## Cytoplasmic polyadenylation element-binding protein 1 (H3BNC9) in Homo sapiens

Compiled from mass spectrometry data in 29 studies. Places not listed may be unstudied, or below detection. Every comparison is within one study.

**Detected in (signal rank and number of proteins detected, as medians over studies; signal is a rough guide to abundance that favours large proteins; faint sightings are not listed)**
* IMR-90 cells	no. 190 of 8500 (1 study)
* olfactory neuroepithelial cells	no. 150 of 2900 (1 study)
* LM2 cells	no. 380 of 7400 (1 study)
* HMC3 cells	no. 400 of 8200 (1 study)
* K029A cells	no. 500 of 6600 (1 study)
* HepaRG cells	no. 330 of 2200 (1 study)
* hTERT-BJ-5ta fibroblasts	no. 350 of 2300 (1 study)
* coronary artery smooth muscle cells	no. 530 of 3600 (2 studies, 420 to 650)
* T-ALL cells	no. 860 of 7500 (1 study)
* SW1463 cells	no. 920 of 8600 (1 study)
* pancreatic islets	no. 720 of 4700 (1 study)
* BPH1 cells	no. 420 of 1600 (1 study)
* LNCaP-abl cells	no. 500 of 1900 (1 study)
* iPSC-derived astrocytes (Homo sapiens with JC polyomavirus)	no. 1200 of 7600 (1 study)
* GSC456 glioblastoma stem cells	no. 1200 of 7000 (1 study)
* mitral valve	no. 940 of 3000 (1 study)
* Kasumi-1 cells	no. 1200 of 4200 (1 study)
* liver microtissues	no. 790 of 1300 (1 study)
* blood platelets	no. 1800 of 4100 (1 study)
* uterine fluid	no. 1400 of 2400 (1 study)

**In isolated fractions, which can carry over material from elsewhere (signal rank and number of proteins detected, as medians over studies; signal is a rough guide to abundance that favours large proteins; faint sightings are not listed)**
* HEK293F cells, cytoplasm	no. 210 of 5700 (1 study)
* IMR-90 cells, insoluble fraction	no. 370 of 7300 (1 study)
* monocyte-derived macrophages, cell surface	no. 170 of 890 (1 study)
* HEK293F cells, nucleus	no. 560 of 5100 (1 study)
* RPE-1 cells, cell-derived extracellular matrix	no. 280 of 1200 (1 study)
* Expi293F cells, extracellular vesicles	no. 470 of 2900 (1 study)
* KU812 cells, RNA-binding proteome	no. 370 of 1400 (1 study)

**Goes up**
* formalin-fixed paraffin-embedded vs fresh frozen preservation [WHO grade I meningioma tumour tissue from patients]: 3.1-fold (n=8)

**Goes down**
* day 60 vs day 5 of maturation, wild type [human iPSC-derived cardiomyocytes]: 2.3-fold (n=3)
* day 60 vs day 5 of maturation, cTnC D65A mutant [human iPSC-derived cardiomyocytes]: 1.8-fold (n=3)
* day 3 of neuronal differentiation vs undifferentiated iPSCs [human KOLF2.1J iPSCs differentiated into neurons in culture]: 1.7-fold (n=5)
* day 7 of neuronal differentiation vs undifferentiated iPSCs [human KOLF2.1J iPSCs differentiated into neurons in culture]: 2.2-fold (n=5)
* day 10 of neuronal differentiation vs undifferentiated iPSCs [human KOLF2.1J iPSCs differentiated into neurons in culture]: 2.5-fold (n=5)
* day 14 of neuronal differentiation vs undifferentiated iPSCs [human KOLF2.1J iPSCs differentiated into neurons in culture]: 2.7-fold (n=5); this study has 2 more such comparisons

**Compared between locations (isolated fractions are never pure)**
* nuclear fraction vs cytoplasmic fraction [Homo sapiens HEK293F cells]: 2.4-fold lower (n=4)

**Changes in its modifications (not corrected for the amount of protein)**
* T569 phosphorylation (H3BNC9): vvDD-IL2 vaccinia virus infection vs mock [human PANC-1 pancreatic carcinoma cells]: 7.2-fold higher (n=4)
* T572 phosphorylation (H3BNC9): vvDD-IL2 vaccinia virus infection vs mock [human PANC-1 pancreatic carcinoma cells]: 1.5-fold higher (n=4)